DDHD2 knockout versus wild-type dorsal hippocampus in untrained 12-month-old mice

DDHD2 is a phospholipase A1 that releases saturated fatty acids, notably myristic acid, from membrane phospholipids, and its loss in humans causes a hereditary spastic paraplegia with intellectual disability. Dorsal hippocampus from 12-month-old DDHD2 knockout mice was compared with age-matched wild-type controls, all without instrumental conditioning.

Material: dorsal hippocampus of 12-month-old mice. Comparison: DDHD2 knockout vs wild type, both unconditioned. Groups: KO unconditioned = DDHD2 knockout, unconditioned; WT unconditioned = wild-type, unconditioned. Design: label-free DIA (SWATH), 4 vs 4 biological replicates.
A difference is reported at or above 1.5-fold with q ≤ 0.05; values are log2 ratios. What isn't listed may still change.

Of 3230 proteins tested, none was higher and 1 lower in “KO unconditioned” than in “WT unconditioned”.

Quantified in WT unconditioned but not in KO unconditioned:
Ddhd2: 4/4 replicates.

DDHD2 itself was found in wild-type tissue but not detected in the knockout, confirming the genotype.